crp-63 (Large ribosomal subunit protein eL32), Neurospora crassa [Q7RXY1]

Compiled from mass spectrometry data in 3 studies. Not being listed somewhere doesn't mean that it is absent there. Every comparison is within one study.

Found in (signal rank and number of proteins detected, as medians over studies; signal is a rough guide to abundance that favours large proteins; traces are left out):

cultured cells	#200 of 3200 (2 studies, 80 to 310)
mycelium	#580 of 3600 (1 study)
conidia	#880 of 3600 (1 study)